== Protein content of Drosophila S2R+ cells treated with control lacZ dsRNA (rows 1–353 of 4245) ==

S2R+ is an embryo-derived Drosophila cell line that is widely used for RNA interference, because the cells take up double-stranded RNA directly from the medium. These cells received repeated doses of dsRNA against bacterial lacZ, which has no fly target, as a mock knockdown. The proteasome inhibitor MG132 was added for the last six hours before lysis, so proteins normally turned over by the proteasome may be somewhat higher than in untreated cells.

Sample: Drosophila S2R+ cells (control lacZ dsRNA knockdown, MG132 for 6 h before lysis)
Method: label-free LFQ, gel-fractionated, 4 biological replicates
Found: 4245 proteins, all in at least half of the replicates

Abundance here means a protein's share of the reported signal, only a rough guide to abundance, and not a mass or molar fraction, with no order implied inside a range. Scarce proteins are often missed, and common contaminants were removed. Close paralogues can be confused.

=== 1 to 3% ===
gene	protein
Act42A	Actin-42A
betaTub56D	Tubulin beta-1 chain
eEF1alpha1	Elongation factor 1-alpha 1
eEF2	Eukaryotic translation elongation factor 2
Hsp83	Heat shock protein 83

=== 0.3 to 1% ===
gene_name	description
14-3-3epsilon	14-3-3 protein epsilon
14-3-3zeta	14-3-3 protein zeta
AlaRS	Alanine--tRNA ligase, cytoplasmic
Ald1	Fructose-bisphosphate aldolase
alpha-Spec	Spectrin alpha chain
alphaCOP	Coatomer subunit alpha
alphaTub84D/alphaTub84B/alphaTub85E	Tubulin alpha-3 chain
ATPCL	ATP-citrate synthase
capt	Adenylyl cyclase-associated protein
CCT6	Chaperonin containing TCP1 subunit 6
Chc	Clathrin heavy chain
cher	Cheerio, isoform I
Dhc64C	Dynein heavy chain, cytoplasmic
Dp1	Dodeca-satellite-binding protein 1, isoform A
eEF1gamma	Elongation factor 1-gamma
EG:25E8.1	CG2918, isoform A
ERp60	Protein disulfide-isomerase
FASN1	Fatty acid synthase 1, isoform A
Fim	Fimbrin
Gp93	Glycoprotein 93
Hsc70-3	Endoplasmic reticulum chaperone BiP
Hsc70-4	Heat shock 70 kDa protein cognate 4
Hsp60A	Heat shock protein 60A
Karybeta3	FI07923p
msk	D-Importin 7/RanBP7
PCB	Pyruvate carboxylase
Pdi	Protein disulfide-isomerase
Prx2	Peroxiredoxin 2
Pyk	Pyruvate kinase
RpL4	Large ribosomal subunit protein uL4
TER94	Transitional endoplasmic reticulum ATPase TER94
tsr	Cofilin/actin-depolymerizing factor homolog
Tudor-SN	Staphylococcal nuclease domain-containing protein 1
Uba1	E1 ubiquitin-activating enzyme
Vinc	Vinculin

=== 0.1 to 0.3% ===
gene	protein_name
Aats-asp	Aspartyl-tRNA synthetase, isoform A
Aats-ile	Isoleucyl-tRNA synthetase, isoform A
Aats-lys	Lysine--tRNA ligase
Aats-thr	Threonyl-tRNA synthetase, isoform B
Aats-val	Valyl-tRNA synthetase, isoform A
Acaa	HL08109p
ACC	Acetyl-CoA carboxylase, isoform A
Act57B/Act87E/Act88F	Actin-57B
AGO2	Protein argonaute-2
Akap200	A kinase anchor protein 200, isoform D
Aldh	Aldehyde dehydrogenase
AnxB10	Annexin B10
AnxB9	Annexin B9
AP-1-2beta	AP complex subunit beta
Ar1	Aldo-keto reductase 1B
Atpalpha	Sodium/potassium-transporting ATPase subunit alpha
ATPsynbeta	ATP synthase subunit beta, mitochondrial
beta'COP	Coatomer subunit beta'
betaCOP	Coatomer subunit beta
betaTub60D	Tubulin beta-3 chain
bic	Transcription factor BTF3
blanks	Blanks
blw	ATP synthase subunit alpha, mitochondrial
bsf	Bicoid stability factor
Calr	Calreticulin
Cand1	Cullin-associated NEDD8-dissociated protein 1
CCT1	T-complex protein 1 subunit alpha
CCT2	T-complex protein 1 subunit beta
CCT3	T-complex protein 1 subunit gamma
CCT5	T-complex protein 1 subunit epsilon
CCT7	T-complex protein 1 subunit eta
CCT8	T-complex protein 1 subunit theta
CG10638	Uncharacterized protein, isoform A
CG1416	CG1416, isoform A
CG2852	Peptidyl-prolyl cis-trans isomerase
CG3011	Serine hydroxymethyltransferase
CG33303	Dolichyl-diphosphooligosaccharide--protein glycosyltransferase subunit 1
CG5525	T-complex protein 1 subunit delta
CG7461	CG7461, isoform B
CG7834	CG7834, isoform A
CG7920	CG7920, isoform A
CG8036	CG8036, isoform B
CG9674	CG9674, isoform A
Chd64	Transgelin
cib	Ciboulot, isoform A
Clic	Chloride intracellular channel Clic
Cndp2	Carnosine dipeptidase 2, isoform A
cpa	F-actin-capping protein subunit alpha
Cs1	Probable citrate synthase, mitochondrial
Cse1	Exportin-2
Cyp1	Peptidyl-prolyl cis-trans isomerase
Df31	Anon1A4
Dmel\CG1371	Nodal modulator 3
Dmel\CG3226	Calcyclin-binding protein
Dmel\CG5355	Prolyl endopeptidase
DppIII	Dipeptidyl peptidase 3
Eb1	Eb1, isoform A
eEF1beta	Probable elongation factor 1-beta
eEF1delta	Probable elongation factor 1-delta
eIF2alpha	Eukaryotic translation initiation factor 2 subunit 1
eIF3a	Eukaryotic translation initiation factor 3 subunit A
eIF3c	Eukaryotic translation initiation factor 3 subunit C
eIF4A	Eukaryotic initiation factor 4A
eIF4G	Eukaryotic translation initiation factor 4G, isoform A
emb	Exportin-1
Eno	Enolase
fax	Failed axon connections
Fkbp12	Peptidyl-prolyl cis-trans isomerase Fkbp12
Gale	UDP-glucose 4-epimerase
gammaCOP	Coatomer subunit gamma
Gapdh1	Glyceraldehyde-3-phosphate dehydrogenase 1
GCS2alpha	Glucosidase II subunit alpha
Gdi	GDP dissociation inhibitor, isoform A
GluProRS	Bifunctional glutamate/proline--tRNA ligase
GlyRS	Glycine--tRNA ligase
GstE6	Glutathione S transferase E6
GstT1	Glutathione S transferase T1
HIP-R/HIP	Hsc70-interacting protein 2
Hmu	Adipocyte plasma membrane-associated protein Hemomucin
Hop	Hsp70/Hsp90 organizing protein homolog
Hsc70-5	Heat shock 70 kDa protein cognate 5
Hsc70Cb	Hsc70Cb, isoform A
hts	Protein hu-li tai shao
Idh	Isocitrate dehydrogenase
Inos	Inositol-3-phosphate synthase
Ipo9	Importin-9
Khc	Kinesin heavy chain
kst	Karst, isoform G
La	La protein homolog
Ldh	L-lactate dehydrogenase
LKR	Lysine ketoglutarate reductase/saccharopine dehydrogenase, isoform A
lost	LD30155p
lva	Protein lava lamp
Map205	205 kDa microtubule-associated protein
Mcad	Medium-chain specific acyl-CoA dehydrogenase, mitochondrial
Mdh2	Malate dehydrogenase, mitochondrial
MetRS	Methionyl-tRNA synthetase
Mfe2	Peroxisomal multifunctional enzyme type 2
Mgtor	Nucleoprotein TPR
Mi-2	Chromodomain-helicase-DNA-binding protein Mi-2 homolog
mod	DNA-binding protein modulo
Moe	Moesin/ezrin/radixin homolog 1
MRP	ABC-type glutathione-S-conjugate transporter
msps	Mini spindles, isoform B
Mtpalpha	Mitochondrial trifunctional protein alpha subunit, isoform B
Nat1	NAT1 ortholog, isoform A
Nlp	Nucleoplasmin-like protein
Nsun2	tRNA (cytosine(34)-C(5))-methyltransferase
Nup205	Nuclear pore complex protein Nup205
Nup358	E3 SUMO-protein ligase RanBP2
OstDelta	Dolichyl-diphosphooligosaccharide--protein glycosyltransferase subunit 2
pAbp	Polyadenylate-binding protein
Past1	EH domain containing protein
Pgam1	Phosphoglycerate mutase
Pgd	6-phosphogluconate dehydrogenase, decarboxylating
Pgk	Phosphoglycerate kinase
PHGPx	Glutathione peroxidase
poe	Protein purity of essence
Pp2A-29B	Serine/threonine-protein phosphatase PP2A 65 kDa regulatory subunit
Prosalpha1	Proteasome subunit alpha type-6
Prp8	Pre-mRNA processing factor 8
Prx2540-2	Peroxiredoxin 2540-2
Psa	Puromycin sensitive aminopeptidase, isoform A
r	Multifunctional protein r
Rab2	Ras-related protein Rab-2
Ran	GTP-binding nuclear protein Ran
Rdh1	NADP-retinol dehydrogenase
rhea	Rhea, isoform B
Rm62	ATP-dependent RNA helicase p62
RpL10Ab	Large ribosomal subunit protein uL1
RpL13	Large ribosomal subunit protein eL13
RpL18A	Large ribosomal subunit protein eL20
RpL21	Large ribosomal subunit protein eL21
RpL22	Large ribosomal subunit protein eL22
RpL23A	FI01658p
RpL24	Large ribosomal subunit protein eL24
RpL28	Large ribosomal subunit protein eL28
RpL3	Large ribosomal subunit protein uL3
RpL5	Large ribosomal subunit protein uL18
RpL6	Ribosomal protein L6, isoform A
RpL8	Large ribosomal subunit protein uL2
RpLP0	Large ribosomal subunit protein uL10
Rpn1	26S proteasome regulatory complex subunit p97
Rpn2	26S proteasome non-ATPase regulatory subunit 1
RpS10b	Small ribosomal subunit protein eS10B
RpS18	Small ribosomal subunit protein uS13
RpS19a	Small ribosomal subunit protein eS19A
RpS2	Small ribosomal subunit protein uS5
RpS27A/RpL40/Ubi-p63E	Ubiquitin-ribosomal protein eS31 fusion protein
RpS3	Small ribosomal subunit protein uS3
RpS3A	Small ribosomal subunit protein eS1
RpS4	Small ribosomal subunit protein eS4
RpS7	Small ribosomal subunit protein eS7
RpS8	Small ribosomal subunit protein eS8
Rpt4	Regulatory particle triple-A ATPase 4
Sec24CD	LP05220p
SERCA	Calcium-transporting ATPase sarcoplasmic/endoplasmic reticulum type
SerRS	serine--tRNA ligase
sesB	ADP,ATP carrier protein
shot	Short stop, isoform H
sqd	RNA-binding protein squid
sta	Small ribosomal subunit protein uS2
Tbcd	Tubulin-specific chaperone D
Tctp	Translationally-controlled tumor protein homolog
Tep4	Thioester-containing protein 4, isoform B
Tm1	Tropomyosin-1, isoforms 9A/A/B
Tpi	Triosephosphate isomerase
TppII	Tripeptidyl-peptidase 2
Trxr1	Thioredoxin reductase 1, mitochondrial
Uggt	UDP-glucose:glycoprotein glucosyltransferase
Vha13	V-type proton ATPase subunit G
Vha55	V-type proton ATPase subunit B
Vha68-2	V-type proton ATPase catalytic subunit A isoform 2
Vps13	Intermembrane lipid transfer protein Vps13
wal	Walrus, isoform A
zip	Zipper, isoform C

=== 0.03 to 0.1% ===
symbol	protein
Acon	Aconitate hydratase, mitochondrial
Adss	Adenylosuccinate synthetase
AP-2alpha	AP-2 complex subunit alpha
Ar4	LD24696p
awd	Nucleoside diphosphate kinase
Bacc	Bacchus
Brr2	U5 small nuclear ribonucleoprotein 200 kDa helicase
c11.1	C11.1, isoform A
CaBP1	Protein disulfide-isomerase A6 homolog
Cat	Catalase
CG10576	Uncharacterized protein, isoform A
CG13185	Midasin
CG17514	Lethal (3) 80Fj, isoform A
CG17544-RA	Acyl-coenzyme A oxidase
CG32164	Artemis, isoform A
CG40045-RA	E2 ubiquitin-conjugating enzyme
CG5174-RA	CG5174, isoform A
CG5477	GH01011p
CG8858	Proteasome-associated protein ECM29 homolog
cindr	CIN85 and CD2AP orthologue, isoform C
CkIIalpha	Casein kinase II subunit alpha
clu	Protein clueless
Cnx99A	Calnexin 99A, isoform A
cora	Protein 4.1 homolog
CysRS	Cysteine--tRNA ligase, cytoplasmic
Dcr-2	Endoribonuclease Dcr-2
deltaCOP	Coat protein (Coatomer) delta, isoform A
Dmel\CG13887	Endoplasmic reticulum transmembrane protein
Dmel\CG18596	LP02352p
dre4	FACT complex subunit spt16
EfTuM	Elongation factor Tu
EG:22E5.5	CG4199, isoform B
eIF2gamma	Eukaryotic translation initiation factor 2 subunit 3
eIF3b	Eukaryotic translation initiation factor 3 subunit B
eIF3m	Eukaryotic translation initiation factor 3 subunit M
Eip55E	Eip55E, isoform A
EndoGI	Endonuclease G inhibitor, isoform A
faf	Probable ubiquitin carboxyl-terminal hydrolase FAF
Fkbp59	FK506-binding protein 59
Gfat2	glutamine--fructose-6-phosphate transaminase (isomerizing)
GlnRS	Probable glutamine--tRNA ligase
Got2	Aspartate aminotransferase
Gp210	Nuclear pore membrane glycoprotein 210
Grx3	LD40224p
Gs1	Glutamine synthetase 1, mitochondrial
GstE11	Glutathione S transferase E11, isoform A
GstT4	GH16740p
Hel25E	ATP-dependent RNA helicase WM6
hyd	E3 ubiquitin-protein ligase hyd
Iswi	Chromatin-remodeling complex ATPase chain Iswi
kcc	Kazachoc, isoform D
larp	La-related protein 1
LeuRS	leucine--tRNA ligase
Lon	Lon protease homolog, mitochondrial
Mcm2	DNA replication licensing factor Mcm2
Men	Malic enzyme
Mo25	Protein Mo25
mor	Brahma associated protein 155 kDa
Mtpbeta	acetyl-CoA C-acyltransferase
Myo61F	Unconventional myosin IC
Nacalpha	Nascent polypeptide-associated complex subunit alpha
Nap1	LD21576p
Nc73EF	Neural conserved at 73EF, isoform I
ncd	Protein claret segregational
Not1	Not1, isoform C
Nph	Nucleophosmin, isoform A
Nurf-38	Inorganic pyrophosphatase
Opa1	Optic atrophy 1 ortholog, isoform C
Ost48	Dolichyl-diphosphooligosaccharide--protein glycosyltransferase 48 kDa subunit
P32	CG6459 protein
Paics	Bifunctional phosphoribosylaminoimidazole carboxylase/phosphoribosylaminoimidazole succinocarboxamide synthetase
PAPLA1	Phosphatidic acid phospholipase A1, isoform D
Pdcd4	Programmed cell death protein 4
pic	DNA damage-binding protein 1
porin	Voltage-dependent anion-selective channel
Prosalpha4	Proteasome subunit alpha type-7-1
Prosalpha6	Proteasome subunit alpha type-1
Prosbeta7	Proteasome subunit beta type-4
Rab1	FI01544p
Rab11	Rab11
Rack1	Small ribosomal subunit protein RACK1
Rbcn-3A	Rabconnectin-3A
Rbp2	RNA-binding protein 2, isoform D
Rcc1	Regulator of chromosome condensation
RnrL	Ribonucleoside-diphosphate reductase large subunit
RnrS	Ribonucleoside-diphosphate reductase subunit M2
Rop	Protein ROP
RpL11	Large ribosomal subunit protein uL5
RpL13A	Large ribosomal subunit protein uL13
RpL14	Large ribosomal subunit protein eL14
RpL17	Large ribosomal subunit protein uL22
RpL19	Large ribosomal subunit protein eL19
RpL23	Large ribosomal subunit protein uL14
RpL27	60S ribosomal protein L27
RpL27A	Large ribosomal subunit protein uL15
RpL36	Large ribosomal subunit protein eL36
RpL7	Large ribosomal subunit protein uL30
RpL7A	Large ribosomal subunit protein eL8
RpLP1	Large ribosomal subunit protein P1
Rpn3	Probable 26S proteasome non-ATPase regulatory subunit 3
Rpn7	26S proteasome non-ATPase regulatory subunit 6
Rpn8	26S proteasome non-ATPase regulatory subunit 7
Rpn9	26S proteasome regulatory complex subunit p39A
RpS13	Small ribosomal subunit protein uS15
RpS14b	Ribosomal protein S14b, isoform B
RpS16	Small ribosomal subunit protein uS9
RpS24	40S ribosomal protein S24
RpS6	Small ribosomal subunit protein eS6
RpS9	Small ribosomal subunit protein uS4
Rpt1	26S proteasome regulatory complex subunit p48B
Rpt2	26S proteasome regulatory subunit 4
Rpt3	26S proteasome regulatory complex subunit p48A
Rpt5	26S proteasome regulatory complex subunit p50
Rpt6	26S proteasome regulatory subunit 8
scf	Reticulocalbin-3
scu	3-hydroxyacyl-CoA dehydrogenase type-2
SdhA	Succinate dehydrogenase [ubiquinone] flavoprotein subunit, mitochondrial
Sec23	Sec23 ortholog, isoform A
Sec24AB	Sec24AB ortholog, isoform C
Sec31	Sec31 ortholog, isoform B
Sf3b3	Splicing factor 3B subunit 3
Sgt	LD24721p
shi	Shibire, isoform P
skap	Succinyl-CoA ligase subunit beta
smt3	Small ubiquitin-related modifier
Sps1	Inactive selenide, water dikinase-like protein
stac	Protein unc-13 homolog 4B
Taldo	Probable transaldolase
Tmem214	AT01533p
TrpRS	Tryptophan--tRNA ligase, cytoplasmic
Uch	Ubiquitin carboxyl-terminal hydrolase
Uch-L5	Ubiquitin carboxyl-terminal hydrolase
Usp14	Ubiquitin carboxyl-terminal hydrolase
Usp7	Ubiquitin carboxyl-terminal hydrolase 7
Vap-33A	VAMP-associated protein of 33kDa ortholog A, isoform A
Vha100-1	V-type proton ATPase subunit a
Vha44	V-type proton ATPase subunit C

Translation elongation factors, the chaperones Hsp83, Hsc70-4 and BiP, and actin and tubulin lead the list, as expected for a proliferating cell line. Tep4, a complement-like thioester-containing protein, also ranks among the abundant proteins, in keeping with the hemocyte-like character of S2-derived cells.